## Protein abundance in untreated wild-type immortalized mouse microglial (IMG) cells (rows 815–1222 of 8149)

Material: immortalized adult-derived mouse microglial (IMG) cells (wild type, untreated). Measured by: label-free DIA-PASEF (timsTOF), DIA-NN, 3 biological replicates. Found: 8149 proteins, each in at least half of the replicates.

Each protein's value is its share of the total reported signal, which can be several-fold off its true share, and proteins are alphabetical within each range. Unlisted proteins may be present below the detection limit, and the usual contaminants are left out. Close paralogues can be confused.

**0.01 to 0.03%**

| gene | accession | protein |
| --- | --- | --- |
| Aacs | Q9D2R0 | Acetoacetyl-CoA synthetase |
| Abcf2 | Q99LE6 | ATP-binding cassette sub-family F member 2 |
| Acadm | P45952 | Medium-chain specific acyl-CoA dehydrogenase, mitochondrial |
| Acads | Q07417 | Short-chain specific acyl-CoA dehydrogenase, mitochondrial |
| Acin1 | Q9JIX8 | Apoptotic chromatin condensation inducer in the nucleus |
| Actr1a | P61164 | Alpha-centractin |
| Acy1 | Q99JW2 | Aminoacylase-1 |
| Adi1 | Q99JT9 | Acireductone dioxygenase |
| Adk | P55264 | Adenosine kinase |
| Adrm1 | Q9JKV1 | Proteasomal ubiquitin receptor ADRM1 |
| Adsl | P54822 | Adenylosuccinate lyase |
| Adss1 | P28650 | Adenylosuccinate synthetase isozyme 1 |
| Ago1 | Q8CJG1 | Protein argonaute-1 |
| Ahcyl1 | Q80SW1 | S-adenosylhomocysteine hydrolase-like protein 1 |
| Aimp2 | Q8R010 | Aminoacyl tRNA synthase complex-interacting multifunctional protein 2 |
| Ak2 | Q9WTP6 | Adenylate kinase 2, mitochondrial |
| Akr1b8 | P45377 | Aldose reductase-related protein 2 |
| Alcam | Q61490 | CD166 antigen |
| Anxa7 | Q07076 | Annexin A7 |
| Ap2a1 | P17426 | AP-2 complex subunit alpha-1 |
| Ap3s1 | Q9DCR2 | AP-3 complex subunit sigma-1 |
| Apeh | Q8R146 | Acylamino-acid-releasing enzyme |
| Arcn1 | Q5XJY5 | Coatomer subunit delta |
| Arf5 | P84084 | ADP-ribosylation factor 5 |
| Arf6 | P62331 | ADP-ribosylation factor 6 |
| Arhgef6 | Q8K4I3 | Rho guanine nucleotide exchange factor 6 |
| Arl3 | Q9WUL7 | ADP-ribosylation factor-like protein 3 |
| Atad3a | Q925I1 | ATPase family AAA domain-containing protein 3A |
| Atg7 | Q9D906 | Ubiquitin-like modifier-activating enzyme ATG7 |
| Atp2b1 | G5E829 | Plasma membrane calcium-transporting ATPase 1 |
| Atp5f1e | P56382 | ATP synthase F(1) complex subunit epsilon, mitochondrial |
| Atp6v1h | Q8BVE3 | V-type proton ATPase subunit H |
| B2m | P01887 | Beta-2-microglobulin |
| B4galnt1 | Q09200 | Beta-1,4 N-acetylgalactosaminyltransferase 1 |
| Babam2 | Q8K3W0 | BRISC and BRCA1-A complex member 2 |
| Baz1b | Q9Z277 | Tyrosine-protein kinase BAZ1B |
| Bcat1 | P24288 | Branched-chain-amino-acid aminotransferase, cytosolic |
| Bclaf1 | Q8K019 | Bcl-2-associated transcription factor 1 |
| Blvrb | Q923D2 | Flavin reductase (NADPH) |
| Bola2 | Q8BGS2 | BolA-like protein 2 |
| Bop1 | P97452 | Ribosome biogenesis protein BOP1 |
| Brix1 | Q9DCA5 | Ribosome biogenesis protein BRX1 homolog |
| Bzw1 | Q9CQC6 | eIF5-mimic protein 2 |
| Bzw2 | Q91VK1 | eIF5-mimic protein 1 |
| Camk1 | Q91YS8 | Calcium/calmodulin-dependent protein kinase type 1 |
| Cars1 | Q9ER72 | Cysteine--tRNA ligase, cytoplasmic |
| Cd14 | P10810 | Monocyte differentiation antigen CD14 |
| Cd28 | P31041 | T-cell-specific surface glycoprotein CD28 |
| Cdc42bpb | Q7TT50 | Serine/threonine-protein kinase MRCK beta |
| Cdk1 | P11440 | Cyclin-dependent kinase 1 |
| Cdv3 | Q4VAA2 | Protein CDV3 |
| Celf2 | Q9Z0H4 | CUGBP Elav-like family member 2 |
| Cep170 | Q6A065 | Centrosomal protein of 170 kDa |
| Cept1 | Q8BGS7 | Choline/ethanolaminephosphotransferase 1 |
| Cers2 | Q924Z4 | Ceramide synthase 2 |
| Chd4 | Q6PDQ2 | Chromodomain-helicase-DNA-binding protein 4 |
| Ckap5 | A2AGT5 | Cytoskeleton-associated protein 5 |
| Clic4 | Q9QYB1 | Chloride intracellular channel protein 4 |
| Clns1a | Q61189 | Methylosome subunit pICln |
| Clta | O08585 | Clathrin light chain A |
| Cluh | Q5SW19 | Clustered mitochondria protein homolog |
| Cmas | Q99KK2 | N-acylneuraminate cytidylyltransferase |
| Cnih4 | Q9CX13 | Protein cornichon homolog 4 |
| Cnpy2 | Q9QXT0 | Protein canopy homolog 2 |
| Cog1 | Q9Z160 | Conserved oligomeric Golgi complex subunit 1 |
| Copb2 | O55029 | Coatomer subunit beta' |
| Cope | O89079 | Coatomer subunit epsilon |
| Cops2 | P61202 | COP9 signalosome complex subunit 2 |
| Cops3 | O88543 | COP9 signalosome complex subunit 3 |
| Copz1 | P61924 | Coatomer subunit zeta-1 |
| Coro1b | Q9WUM3 | Coronin-1B |
| Cox6c | Q9CPQ1 | Cytochrome c oxidase subunit 6C |
| Cox7a2 | P48771 | Cytochrome c oxidase subunit 7A2, mitochondrial |
| Cpsf6 | Q6NVF9 | Cleavage and polyadenylation specificity factor subunit 6 |
| Csk | P41241 | Tyrosine-protein kinase CSK |
| Csnk2a1 | Q60737 | Casein kinase II subunit alpha |
| Csnk2b | P67871 | Casein kinase II subunit beta |
| Ctnnd1 | P30999 | Catenin delta-1 |
| Ctps1 | P70698 | CTP synthase 1 |
| Ctsk | P55097 | Cathepsin K |
| Cutc | Q9D8X1 | Copper homeostasis protein cutC homolog |
| Cyba | Q61462 | Cytochrome b-245 light chain |
| Cybb | Q61093 | NADPH oxidase 2 |
| Cyc1 | Q9D0M3 | Cytochrome c1, heme protein, mitochondrial |
| Cyfip1 | Q7TMB8 | Cytoplasmic FMR1-interacting protein 1 |
| Cyrib | Q921M7 | CYFIP-related Rac1 interactor B |
| Dazap1 | Q9JII5 | DAZ-associated protein 1 |
| Dbnl | Q62418 | Drebrin-like protein |
| Dctn1 | O08788 | Dynactin subunit 1 |
| Dctn2 | Q99KJ8 | Dynactin subunit 2 |
| Ddb1 | Q3U1J4 | DNA damage-binding protein 1 |
| Ddt | O35215 | D-dopachrome decarboxylase |
| Ddx1 | Q91VR5 | ATP-dependent RNA helicase DDX1 |
| Ddx18 | Q8K363 | ATP-dependent RNA helicase DDX18 |
| Ddx46 | Q569Z5 | Probable ATP-dependent RNA helicase DDX46 |
| Ddx47 | Q9CWX9 | Probable ATP-dependent RNA helicase DDX47 |
| Ddx6 | P54823 | Probable ATP-dependent RNA helicase DDX6 |
| Degs1 | O09005 | Sphingolipid delta(4)-desaturase DES1 |
| Derl1 | Q99J56 | Derlin-1 |
| Dkc1 | Q9ESX5 | H/ACA ribonucleoprotein complex subunit DKC1 |
| Dnaja1 | P63037 | DnaJ homolog subfamily A member 1 |
| Dnaja2 | Q9QYJ0 | DnaJ homolog subfamily A member 2 |
| Dnajb11 | Q99KV1 | DnaJ homolog subfamily B member 11 |
| Dnajc7 | Q9QYI3 | DnaJ homolog subfamily C member 7 |
| Dpp3 | Q99KK7 | Dipeptidyl peptidase 3 |
| Drg1 | P32233 | Developmentally-regulated GTP-binding protein 1 |
| Drg2 | Q9QXB9 | Developmentally-regulated GTP-binding protein 2 |
| Dstn | Q9R0P5 | Destrin |
| Dync1li1 | Q8R1Q8 | Cytoplasmic dynein 1 light intermediate chain 1 |
| Dynlrb1 | P62627 | Dynein light chain roadblock-type 1 |
| Ebp | P70245 | 3-beta-hydroxysteroid-Delta(8),Delta(7)-isomerase |
| Ecpas | Q6PDI5 | Proteasome adapter and scaffold protein ECM29 |
| Efhd2 | Q9D8Y0 | EF-hand domain-containing protein D2 |
| Eftud2 | O08810 | 116 kDa U5 small nuclear ribonucleoprotein component |
| Eif1a | Q60872 | Eukaryotic translation initiation factor 1A |
| Eif3e | P60229 | Eukaryotic translation initiation factor 3 subunit E |
| Eif3g | Q9Z1D1 | Eukaryotic translation initiation factor 3 subunit G |
| Eif3k | Q9DBZ5 | Eukaryotic translation initiation factor 3 subunit K |
| Eif5 | P59325 | Eukaryotic translation initiation factor 5 |
| Esyt1 | Q3U7R1 | Extended synaptotagmin-1 |
| FAM120A | Q6A0A9 | Constitutive coactivator of PPAR-gamma-like protein 1 |
| Farsa | Q8C0C7 | Phenylalanine--tRNA ligase alpha subunit |
| Fcer1g | P20491 | High affinity immunoglobulin epsilon receptor subunit gamma |
| Fibp | Q9JI19 | Acidic fibroblast growth factor intracellular-binding protein |
| Firrm | Q3TQQ9 | FIGNL1-interacting regulator of recombination and mitosis |
| Fkbp8 | O35465 | Peptidyl-prolyl cis-trans isomerase FKBP8 |
| Frmd4a | Q8BIE6 | FERM domain-containing protein 4A |
| Ftsj3 | Q9DBE9 | pre-rRNA 2'-O-ribose RNA methyltransferase FTSJ3 |
| Fundc2 | Q9D6K8 | FUN14 domain-containing protein 2 |
| G3bp2 | P97379 | Ras GTPase-activating protein-binding protein 2 |
| Gar1 | Q9CY66 | H/ACA ribonucleoprotein complex subunit 1 |
| Gba1 | P17439 | Lysosomal acid glucosylceramidase |
| Get3 | O54984 | ATPase GET3 |
| Gfm1 | Q8K0D5 | Elongation factor G, mitochondrial |
| Gla | P51569 | Alpha-galactosidase A |
| Glo1 | Q9CPU0 | Lactoylglutathione lyase |
| Glod4 | Q9CPV4 | Glyoxalase domain-containing protein 4 |
| Glrx | Q9QUH0 | Glutaredoxin-1 |
| Gls | D3Z7P3 | Glutaminase kidney isoform, mitochondrial |
| Gltp | Q9JL62 | Glycolipid transfer protein |
| Gmppa | Q922H4 | Mannose-1-phosphate guanylyltransferase regulatory subunit alpha |
| Gmps | Q3THK7 | GMP synthase [glutamine-hydrolyzing] |
| Gnas | P63094 | Guanine nucleotide-binding protein G(s) subunit alpha isoforms short |
| Gnl3 | Q8CI11 | Guanine nucleotide-binding protein-like 3 |
| Gnpda1 | O88958 | Glucosamine-6-phosphate deaminase 1 |
| Gorasp2 | Q99JX3 | Golgi reassembly-stacking protein 2 |
| Gpd2 | Q64521 | Glycerol-3-phosphate dehydrogenase, mitochondrial |
| Grb2 | Q60631 | Growth factor receptor-bound protein 2 |
| Grpel1 | Q99LP6 | GrpE protein homolog 1, mitochondrial |
| Gtf2f1 | Q3THK3 | General transcription factor IIF subunit 1 |
| Gtpbp4 | Q99ME9 | GTP-binding protein 4 |
| H2-D1 | P01899 | H-2 class I histocompatibility antigen, D-B alpha chain |
| Hars1 | Q61035 | Histidine--tRNA ligase, cytoplasmic |
| Hat1 | Q8BY71 | Histone acetyltransferase type B catalytic subunit |
| Hexb | P20060 | Beta-hexosaminidase subunit beta |
| Hibadh | Q99L13 | 3-hydroxyisobutyrate dehydrogenase, mitochondrial |
| Hk1 | P17710 | Hexokinase-1 |
| Hm13 | Q9D8V0 | Signal peptide peptidase |
| Hmgn5 | Q9JL35 | High mobility group nucleosome-binding domain-containing protein 5 |
| Hmox2 | O70252 | Heme oxygenase 2 |
| Hnrnpul2 | Q00PI9 | Heterogeneous nuclear ribonucleoprotein U-like protein 2 |
| Hsd17b4 | P51660 | Peroxisomal multifunctional enzyme type 2 |
| Htra2 | Q9JIY5 | Serine protease HTRA2, mitochondrial |
| Iars2 | Q8BIJ6 | Isoleucine--tRNA ligase, mitochondrial |
| Icam2 | P35330 | Intercellular adhesion molecule 2 |
| Idh3g | P70404 | Isocitrate dehydrogenase [NAD] subunit gamma 1, mitochondrial |
| Ifi30 | Q9ESY9 | Gamma-interferon-inducible lysosomal thiol reductase |
| Ifitm3 | Q9CQW9 | Interferon-induced transmembrane protein 3 |
| Ifrd2 | Q9D8U0 | Interferon-related developmental regulator 2 |
| Igf2bp3 | Q9CPN8 | Insulin-like growth factor 2 mRNA-binding protein 3 |
| Ilk | O55222 | Scaffold protein ILK |
| Ilkap | Q8R0F6 | Integrin-linked kinase-associated serine/threonine phosphatase 2C |
| Impa1 | O55023 | Inositol monophosphatase 1 |
| Ints6 | Q6PCM2 | Integrator complex subunit 6 |
| Ipo4 | Q8VI75 | Importin-4 |
| Itgam | P05555 | Integrin alpha-M |
| Itgb1 | P09055 | Integrin beta-1 |
| Jpt1 | P97825 | Jupiter microtubule associated homolog 1 |
| Kars1 | Q99MN1 | Lysine--tRNA ligase |
| Kcnab2 | P62482 | Voltage-gated potassium channel subunit beta-2 |
| Kif3a | P28741 | Kinesin-like protein KIF3A |
| Kpna2 | P52293 | Importin subunit alpha-1 |
| Kpna4 | O35343 | Importin subunit alpha-3 |
| Larp1 | Q6ZQ58 | La-related protein 1 |
| Lbr | Q3U9G9 | Delta(14)-sterol reductase LBR |
| Llph | Q9D945 | Protein LLP homolog |
| Lman2 | Q9DBH5 | Vesicular integral-membrane protein VIP36 |
| Lmnb2 | P21619 | Lamin-B2 |
| Lpcat1 | Q3TFD2 | Lysophosphatidylcholine acyltransferase 1 |
| Lrp1 | Q91ZX7 | Prolow-density lipoprotein receptor-related protein 1 |
| Lta4h | P24527 | Leukotriene A-4 hydrolase |
| Luc7l2 | Q7TNC4 | Putative RNA-binding protein Luc7-like 2 |
| Lypla1 | P97823 | Acyl-protein thioesterase 1 |
| Manf | Q9CXI5 | Mesencephalic astrocyte-derived neurotrophic factor |
| Map2k1 | P31938 | Dual specificity mitogen-activated protein kinase kinase 1 |
| Mapk14 | P47811 | Mitogen-activated protein kinase 14 |
| Mapk9 | Q9WTU6 | Mitogen-activated protein kinase 9 |
| Mat2a | Q3THS6 | S-adenosylmethionine synthase isoform type-2 |
| Mbnl2 | Q8C181 | Muscleblind-like protein 2 |
| Mcm7 | Q61881 | DNA replication licensing factor MCM7 |
| Mcts1 | Q9DB27 | Malignant T-cell-amplified sequence 1 |
| Memo1 | Q91VH6 | Protein MEMO1 |
| Mllt3 | A2AM29 | Protein AF-9 |
| Mmut | P16332 | Methylmalonyl-CoA mutase, mitochondrial |
| Mogs | Q80UM7 | Mannosyl-oligosaccharide glucosidase |
| Mpc2 | Q9D023 | Mitochondrial pyruvate carrier 2 |
| Mpp1 | P70290 | 55 kDa erythrocyte membrane protein |
| Mrpl12 | Q9DB15 | Large ribosomal subunit protein bL12m |
| Mrps31 | Q61733 | Small ribosomal subunit protein mS31 |
| Mt1 | P02802 | Metallothionein-1 |
| Mtarc2 | Q922Q1 | Mitochondrial amidoxime reducing component 2 |
| Mtch2 | Q791V5 | Mitochondrial carrier homolog 2 |
| Mtco1 | P00397 | Cytochrome c oxidase subunit 1 |
| Mtdh | Q80WJ7 | Protein LYRIC |
| Mthfd2 | P18155 | Bifunctional methylenetetrahydrofolate dehydrogenase/cyclohydrolase, mitochondrial |
| Mtrex | Q9CZU3 | Exosome RNA helicase MTR4 |
| Mvp | Q9EQK5 | Major vault protein |
| Myef2 | Q8C854 | Myelin expression factor 2 |
| Myo1e | E9Q634 | Unconventional myosin-Ie |
| Myo1g | Q5SUA5 | Unconventional myosin-Ig |
| Myof | Q69ZN7 | Myoferlin |
| Naa15 | Q80UM3 | N-alpha-acetyltransferase 15, NatA auxiliary subunit |
| Nceh1 | Q8BLF1 | Neutral cholesterol ester hydrolase 1 |
| Ncf4 | P97369 | Neutrophil cytosol factor 4 |
| Nckap1l | Q8K1X4 | Nck-associated protein 1-like |
| Ndrg1 | Q62433 | Protein NDRG1 |
| Ndufa13 | Q9ERS2 | NADH dehydrogenase [ubiquinone] 1 alpha subcomplex subunit 13 |
| Ndufa8 | Q9DCJ5 | NADH dehydrogenase [ubiquinone] 1 alpha subcomplex subunit 8 |
| Ndufs1 | Q91VD9 | NADH-ubiquinone oxidoreductase 75 kDa subunit, mitochondrial |
| Ndufs2 | Q91WD5 | NADH dehydrogenase [ubiquinone] iron-sulfur protein 2, mitochondrial |
| Ndufs4 | Q9CXZ1 | NADH dehydrogenase [ubiquinone] iron-sulfur protein 4, mitochondrial |
| Ndufs8 | Q8K3J1 | NADH dehydrogenase [ubiquinone] iron-sulfur protein 8, mitochondrial |
| Nfu1 | Q9QZ23 | NFU1 iron-sulfur cluster scaffold homolog, mitochondrial |
| Nhp2 | Q9CRB2 | H/ACA ribonucleoprotein complex subunit 2 |
| Niban2 | Q8R1F1 | Protein Niban 2 |
| Npc1 | O35604 | NPC intracellular cholesterol transporter 1 |
| Npepps | Q11011 | Puromycin-sensitive aminopeptidase |
| Nsdhl | Q9R1J0 | Sterol-4-alpha-carboxylate 3-dehydrogenase, decarboxylating |
| Nsf | P46460 | Vesicle-fusing ATPase |
| Nudcd2 | Q9CQ48 | NudC domain-containing protein 2 |
| Numa1 | E9Q7G0 | Nuclear mitotic apparatus protein 1 |
| Numbl | O08919 | Numb-like protein |
| Nutf2 | P61971 | Nuclear transport factor 2 |
| Ogdh | Q60597 | 2-oxoglutarate dehydrogenase complex component E1 |
| Otub1 | Q7TQI3 | Ubiquitin thioesterase OTUB1 |
| Pabpn1 | Q8CCS6 | Polyadenylate-binding protein 2 |
| Pak2 | Q8CIN4 | Serine/threonine-protein kinase PAK 2 |
| Pcmt1 | P23506 | Protein-L-isoaspartate(D-aspartate) O-methyltransferase |
| Pdap1 | Q3UHX2 | 28 kDa heat- and acid-stable phosphoprotein |
| Pdcd11 | Q6NS46 | Protein RRP5 homolog |
| Pdcd6 | P12815 | Programmed cell death protein 6 |
| Pdcd6ip | Q9WU78 | Programmed cell death 6-interacting protein |
| Pdxdc1 | Q99K01 | Pyridoxal-dependent decarboxylase domain-containing protein 1 |
| Pelp1 | Q9DBD5 | Proline-, glutamic acid- and leucine-rich protein 1 |
| Pes1 | Q9EQ61 | Pescadillo homolog |
| Pfas | Q5SUR0 | Phosphoribosylformylglycinamidine synthase |
| Pfdn2 | O70591 | Prefoldin subunit 2 |
| Pgls | Q9CQ60 | 6-phosphogluconolactonase |
| Pgm1 | Q9D0F9 | Phosphoglucomutase-1 |
| Picalm | Q7M6Y3 | Phosphatidylinositol-binding clathrin assembly protein |
| Pin1 | Q9QUR7 | Peptidyl-prolyl cis-trans isomerase NIMA-interacting 1 |
| Pitrm1 | Q8K411 | Presequence protease, mitochondrial |
| Pklr | P53657 | Pyruvate kinase PKLR |
| Plcg2 | Q8CIH5 | 1-phosphatidylinositol 4,5-bisphosphate phosphodiesterase gamma-2 |
| Pld3 | O35405 | 5'-3' exonuclease PLD3 |
| Pld4 | Q8BG07 | 5'-3' exonuclease PLD4 |
| Plec | Q9QXS1 | Plectin |
| Plp2 | Q9R1Q7 | Proteolipid protein 2 |
| Plpbp | Q9Z2Y8 | Pyridoxal phosphate homeostasis protein |
| Ppa1 | Q9D819 | Inorganic pyrophosphatase |
| Ppih | Q9D868 | Peptidyl-prolyl cis-trans isomerase H |
| Ppm1g | Q61074 | Protein phosphatase 1G |
| Ppp1ca | P62137 | Serine/threonine-protein phosphatase PP1-alpha catalytic subunit |
| Ppp2r2a | Q6P1F6 | Serine/threonine-protein phosphatase 2A 55 kDa regulatory subunit B alpha isoform |
| Prkar1a | Q9DBC7 | cAMP-dependent protein kinase type I-alpha regulatory subunit |
| Prmt5 | Q8CIG8 | Protein arginine N-methyltransferase 5 |
| Prpf31 | Q8CCF0 | U4/U6 small nuclear ribonucleoprotein Prp31 |
| Prpf40a | Q9R1C7 | Pre-mRNA-processing factor 40 homolog A |
| Prpf8 | Q99PV0 | Pre-mRNA-processing-splicing factor 8 |
| Psip1 | Q99JF8 | PC4 and SFRS1-interacting protein |
| Psmc4 | P54775 | 26S proteasome regulatory subunit 6B |
| Psmd12 | Q9D8W5 | 26S proteasome non-ATPase regulatory subunit 12 |
| Psmd7 | P26516 | 26S proteasome non-ATPase regulatory subunit 7 |
| Psmd8 | Q9CX56 | 26S proteasome non-ATPase regulatory subunit 8 |
| Psme1 | P97371 | Proteasome activator complex subunit 1 |
| Psmg1 | Q9JK23 | Proteasome assembly chaperone 1 |
| Psmg3 | Q9CZH3 | Proteasome assembly chaperone 3 |
| Ptbp3 | Q8BHD7 | Polypyrimidine tract-binding protein 3 |
| Ptpa | P58389 | Serine/threonine-protein phosphatase 2A activator |
| Puf60 | Q3UEB3 | Poly(U)-binding-splicing factor PUF60 |
| Pycard | Q9EPB4 | Apoptosis-associated speck-like protein containing a CARD |
| Pycr2 | Q922Q4 | Pyrroline-5-carboxylate reductase 2 |
| Pycr3 | Q9DCC4 | Pyrroline-5-carboxylate reductase 3 |
| Rab35 | Q6PHN9 | Ras-related protein Rab-35 |
| Rab8a | P55258 | Ras-related protein Rab-8A |
| Raf1 | Q99N57 | RAF proto-oncogene serine/threonine-protein kinase |
| Ralb | Q9JIW9 | Ras-related protein Ral-B |
| Ranbp2 | Q9ERU9 | E3 SUMO-protein ligase RanBP2 |
| Ranbp3 | Q9CT10 | Ran-binding protein 3 |
| Rangap1 | P46061 | Ran GTPase-activating protein 1 |
| Rbm39 | Q8VH51 | RNA-binding protein 39 |
| Rbm6 | S4R1W5 | RNA-binding motif protein 6 |
| Rbx1 | P62878 | E3 ubiquitin-protein ligase RBX1 |
| Rcc1 | Q8VE37 | Regulator of chromosome condensation |
| Rdx | P26043 | Radixin |
| Reep5 | Q60870 | Receptor expression-enhancing protein 5 |
| Rheb | Q921J2 | GTP-binding protein Rheb |
| Rhog | P84096 | Rho-related GTP-binding protein RhoG |
| Rnmt | Q9D0L8 | mRNA cap guanine-N(7) methyltransferase |
| Rnps1 | Q99M28 | RNA-binding protein with serine-rich domain 1 |
| Rpa1 | Q8VEE4 | Replication protein A 70 kDa DNA-binding subunit |
| Rpf2 | Q9JJ80 | Ribosome production factor 2 homolog |
| Rrbp1 | Q99PL5 | Ribosome-binding protein 1 |
| Rrm1 | P07742 | Ribonucleoside-diphosphate reductase large subunit |
| Rsl24d1 | Q99L28 | Probable ribosome biogenesis protein RLP24 |
| Rtn4 | Q99P72 | Reticulon-4 |
| Sae1 | Q9R1T2 | SUMO-activating enzyme subunit 1 |
| Safb2 | Q80YR5 | Scaffold attachment factor B2 |
| Samhd1 | Q60710 | Deoxynucleoside triphosphate triphosphohydrolase SAMHD1 |
| Sdhc | Q9CZB0 | Succinate dehydrogenase cytochrome b560 subunit, mitochondrial |
| Sdhd | Q9CXV1 | Succinate dehydrogenase [ubiquinone] cytochrome b small subunit, mitochondrial |
| Sec31a | Q3UPL0 | Protein transport protein Sec31A |
| Sec61a1 | P61620 | Protein transport protein Sec61 subunit alpha isoform 1 |
| Sephs1 | Q8BH69 | Selenide, water dikinase 1 |
| Sf1 | Q64213 | Splicing factor 1 |
| Sf3a1 | Q8K4Z5 | Splicing factor 3A subunit 1 |
| Sf3a2 | Q62203 | Splicing factor 3A subunit 2 |
| Sf3a3 | Q9D554 | Splicing factor 3A subunit 3 |
| Sf3b2 | Q3UJB0 | Splicing factor 3B subunit 2 |
| Sfxn3 | Q91V61 | Sideroflexin-3 |
| Sgta | Q8BJU0 | Small glutamine-rich tetratricopeptide repeat-containing protein alpha |
| Shmt1 | P50431 | Serine hydroxymethyltransferase, cytosolic |
| Slc25a11 | Q9CR62 | Mitochondrial 2-oxoglutarate/malate carrier protein |
| Slc25a12 | Q8BH59 | Electrogenic aspartate/glutamate antiporter SLC25A12, mitochondrial |
| Slc6a6 | O35316 | Sodium- and chloride-dependent taurine transporter |
| Slc7a5 | Q9Z127 | Large neutral amino acids transporter small subunit 1 |
| Smc2 | Q8CG48 | Structural maintenance of chromosomes protein 2 |
| Snrnp200 | Q6P4T2 | U5 small nuclear ribonucleoprotein 200 kDa helicase |
| Snrnp40 | Q6PE01 | U5 small nuclear ribonucleoprotein 40 kDa protein |
| Snrnp70 | Q62376 | U1 small nuclear ribonucleoprotein 70 kDa |
| Snrpa1 | P57784 | U2 small nuclear ribonucleoprotein A' |
| Snrpf | P62307 | Small nuclear ribonucleoprotein F |
| Snx1 | Q9WV80 | Sorting nexin-1 |
| Snx12 | O70493 | Sorting nexin-12 |
| Snx27 | Q3UHD6 | Sorting nexin-27 |
| Snx3 | O70492 | Sorting nexin-3 |
| Sord | Q64442 | Sorbitol dehydrogenase |
| Spats2 | Q8K1N4 | Spermatogenesis-associated serine-rich protein 2 |
| Spcs2 | Q9CYN2 | Signal peptidase complex subunit 2 |
| Spcs3 | Q6ZWQ7 | Signal peptidase complex subunit 3 |
| Srpk1 | O70551 | SRSF protein kinase 1 |
| Srrm1 | Q52KI8 | Serine/arginine repetitive matrix protein 1 |
| Srsf5 | O35326 | Serine/arginine-rich splicing factor 5 |
| Ssh3 | Q8K330 | Protein phosphatase Slingshot homolog 3 |
| Ssr3 | Q9DCF9 | Translocon-associated protein subunit gamma |
| St3gal1 | P54751 | CMP-N-acetylneuraminate-beta-galactosamide-alpha-2,3-sialyltransferase 1 |
| Stmn1 | P54227 | Stathmin |
| Stom | P54116 | Stomatin |
| Stoml2 | Q99JB2 | Stomatin-like protein 2, mitochondrial |
| Sucla2 | Q9Z2I9 | Succinate--CoA ligase [ADP-forming] subunit beta, mitochondrial |
| Sugt1 | Q9CX34 | Protein SGT1 homolog |
| Sumo1 | P63166 | Small ubiquitin-related modifier 1 |
| Syk | P48025 | Tyrosine-protein kinase SYK |
| Syne2 | Q6ZWQ0 | Nesprin-2 |
| Tbc1d15 | Q9CXF4 | TBC1 domain family member 15 |
| Tbc1d2 | B1AVH7 | TBC1 domain family member 2A |
| Tgm2 | P21981 | Protein-glutamine gamma-glutamyltransferase 2 |
| Thop1 | Q8C1A5 | Thimet oligopeptidase |
| Tigd2 | Q0VBL1 | Tigger transposable element-derived protein 2 |
| Tmco1 | Q921L3 | Calcium load-activated calcium channel |
| Tmed5 | Q9CXE7 | Transmembrane emp24 domain-containing protein 5 |
| Tmed7 | D3YZZ5 | Transmembrane p24-trafficking protein 7 |
| Tmem43 | Q9DBS1 | Transmembrane protein 43 |
| Tmtc3 | Q8BRH0 | Protein O-mannosyl-transferase TMTC3 |
| Tmx1 | Q8VBT0 | Thioredoxin-related transmembrane protein 1 |
| Tomm34 | Q9CYG7 | Mitochondrial import receptor subunit TOM34 |
| Tomm40 | Q9QYA2 | Mitochondrial import receptor subunit TOM40 homolog |
| Top1 | Q04750 | DNA topoisomerase 1 |
| Tpm1 | P58771 | Tropomyosin alpha-1 chain |
| Tpm3 | P21107 | Tropomyosin alpha-3 chain |
| Tpp1 | O89023 | Tripeptidyl-peptidase 1 |
| Tpp2 | Q64514 | Tripeptidyl-peptidase 2 |
| Tra2b | P62996 | Transformer-2 protein homolog beta |
| Ube2i | P63280 | SUMO-conjugating enzyme UBC9 |
| Ube2m | P61082 | NEDD8-conjugating enzyme Ubc12 |
| Ubqln1 | Q8R317 | Ubiquilin-1 |
| Uchl5 | Q9WUP7 | Ubiquitin carboxyl-terminal hydrolase isozyme L5 |
| Ufd1 | P70362 | Ubiquitin recognition factor in ER-associated degradation protein 1 |
| Uggt1 | Q6P5E4 | UDP-glucose:glycoprotein glucosyltransferase 1 |
| Umps | P13439 | Uridine 5'-monophosphate synthase |
| Upf1 | Q9EPU0 | Regulator of nonsense transcripts 1 |
| Urod | P70697 | Uroporphyrinogen decarboxylase |
| Uso1 | Q9Z1Z0 | General vesicular transport factor p115 |
| Vapb | Q9QY76 | Vesicle-associated membrane protein-associated protein B |
| Vav1 | P27870 | Proto-oncogene vav |
| Vps26a | P40336 | Vacuolar protein sorting-associated protein 26A |
| Vps29 | Q9QZ88 | Vacuolar protein sorting-associated protein 29 |
| Vrk1 | Q80X41 | Serine/threonine-protein kinase VRK1 |
| Wdr12 | Q9JJA4 | Ribosome biogenesis protein WDR12 |
| Wdr43 | Q6ZQL4 | WD repeat-containing protein 43 |
| Wdr55 | Q9CX97 | WD repeat-containing protein 55 |
| Wdr77 | Q99J09 | Methylosome protein WDR77 |
| Xirp2 | Q4U4S6 | Xin actin-binding repeat-containing protein 2 |
| Xpnpep1 | Q6P1B1 | Xaa-Pro aminopeptidase 1 |
| Xpo1 | Q6P5F9 | Exportin-1 |
| Ywhah | P68510 | 14-3-3 protein eta |
| Zfp825 | A0A1Y7VK00 | Zinc finger protein 825 |
| Zmpste24 | Q80W54 | CAAX prenyl protease 1 homolog |